CHLRE_17g720450v5, Uncharacterized protein in Chlamydomonas reinhardtii

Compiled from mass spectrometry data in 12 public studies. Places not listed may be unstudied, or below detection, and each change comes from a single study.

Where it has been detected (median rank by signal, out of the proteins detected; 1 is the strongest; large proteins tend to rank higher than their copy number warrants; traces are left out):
cultured cells  #1400 of 3300 (10 studies, middle half 1200 to 1800)

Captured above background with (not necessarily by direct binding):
HA-tagged uL5 pull-down (chloramphenicol) vs untagged control pull-down, in anti-HA pull-downs from Chlamydomonas reinhardtii cells: 14x (n=3)
HA-tagged uS3 pull-down (chloramphenicol) vs wild-type untagged control pull-down, in anti-HA pull-downs from Chlamydomonas reinhardtii cells: quantified only in uS3 chloramphenicol (n=3)
uL5c-HA pull-down vs untagged control, both at 25 °C, in anti-HA pull-downs of plastid ribosomes (uL5c-HA) from Chlamydomonas reinhardtii CC-1690 cells vs anti-HA pull-downs from Chlamydomonas reinhardtii CC-1690 cells without HA-tagged protein: 93x (n=3)
uL5c-HA pull-down vs untagged control, both after 180 min at 40 °C, in anti-HA pull-downs of plastid ribosomes (uL5c-HA) from Chlamydomonas reinhardtii CC-1690 cells vs anti-HA pull-downs from Chlamydomonas reinhardtii CC-1690 cells without HA-tagged protein: 71x (n=3)